**Indole-3-carboxaldehyde**

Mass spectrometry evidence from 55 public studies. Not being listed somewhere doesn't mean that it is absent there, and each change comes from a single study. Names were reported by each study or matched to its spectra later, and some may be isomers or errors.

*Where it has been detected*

  blood plasma (Homo sapiens)	9 studies
  blood serum (Mus musculus)	7 studies
  blood serum (Homo sapiens)	6 studies
  feces (Mus musculus)	4 studies
  urine (Homo sapiens)	3 studies
  blood plasma (Mus musculus)	3 studies
  cecal contents (Mus musculus)	3 studies
  skeletal muscle (Bos taurus)	2 studies
  right ventricle (Rattus norvegicus)	2 studies
  seedling (Brassica napus with Plasmodiophora brassicae)	1 study
  MDCK cells (Canis lupus familiaris)	1 study
  fruit (Eriobotrya japonica)	1 study
  edible part (Glycine max)	1 study
  blood serum (Homo sapiens with Plasmodium falciparum)	1 study
  fallopian tube epithelial cells (Homo sapiens)	1 study
  ovarian cancer cells (Homo sapiens)	1 study
  liver (Macaca fascicularis)	1 study
  hepatic portal vein serum (Macaca fascicularis)	1 study
  urine (Mus musculus)	1 study
  blood plasma (Mus musculus with Plasmodium chabaudi)	1 study
  cecum (Mus musculus with Escherichia coli)	1 study
  cecum (Mus musculus)	1 study
  Fh1fl/fl cells (Mus musculus)	1 study
  Fh1-/- cells (Mus musculus)	1 study
  mesenchymal stem cells (Mus musculus)	1 study
  cultured kidney cells (Mus musculus)	1 study
  heart (Mus musculus)	1 study
  colon mucosa (Mus musculus)	1 study
  stomach contents (Mus musculus)	1 study
  proximal small intestine contents (Mus musculus)	1 study
  mid small intestine contents (Mus musculus)	1 study
  distal small intestine contents (Mus musculus)	1 study
  colon contents (Mus musculus)	1 study
  kidney (Mus musculus)	1 study
  hippocampus (Mus musculus)	1 study
  feces (Mus musculus with Limosilactobacillus reuteri)	1 study
  Pfa1 cells (Mus musculus)	1 study
  gastrocnemius muscle (Mus musculus)	1 study
  small cell lung cancer cells (Mus musculus)	1 study
  edible part (Ocimum basilicum)	1 study
  flag leaf (Oryza sativa)	1 study
  leaf (Oryza sativa)	1 study
  rumen fluid (Ovis aries)	1 study
  blood plasma (Rattus norvegicus)	1 study
  small intestine lumen (microbial community with Homo sapiens)	1 study
  stool (microbial community with Homo sapiens)	1 study
  feces (microbial community with Homo sapiens)	1 study

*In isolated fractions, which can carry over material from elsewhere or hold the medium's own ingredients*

  cultured cells, culture medium (Bacteroides uniformis)	1 study
  mesenchymal stem cells, cytosol (Mus musculus)	1 study
  mesenchymal stem cells, mitochondria (Mus musculus)	1 study

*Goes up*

  low-dose glucagon infusion 71 h vs before infusion — blood plasma of healthy adults with overweight or obesity — 1.8x (n=11)
  high-dose glucagon infusion 4 h vs before infusion — blood plasma of healthy adults with overweight or obesity — 1.7x (n=10)
  high-dose glucagon infusion 71 h vs before infusion — blood plasma of healthy adults with overweight or obesity — 2.2x (n=10)
  low-dose glucagon vs placebo, both at 71 h of infusion — blood plasma of healthy adults with overweight or obesity — 1.8x (n=10)
  high-dose glucagon vs placebo, both at 71 h of infusion — blood plasma of healthy adults with overweight or obesity — 2.1x (n=10)
  STZ plus high-fat diet (STAM) vs control at 4 weeks of age — serum of male C57BL/6 STAM-model mice at 4 weeks of age — 1.6x (n=5)
  week 2 vs week 1 after diagnosis — stool of people with primary Clostridioides difficile infection — 2.1x (n=46)
  conventionally raised vs germ-free — feces of adult male C57BL/6J mice — 3.3x (n=9)
  SC144 vs vehicle, both in monocrotaline rats — right ventricular free wall of adult male rats — 2.4x (n=10)

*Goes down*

  amoxicillin vs vehicle — luminal contents of the cecum of C57BL/6 mice — 1.7x (n=6)
  transverse aortic constriction vs sham surgery, both on vehicle — heart tissue of mice — 2.7x (n=4)
  Exoc5 knockdown vs control — canine MDCK kidney cells — 3.9x (n=6)
  pasture-finished vs grain-finished — cooked pectoralis profundus muscle of Black Angus cattle — 2x (n=18)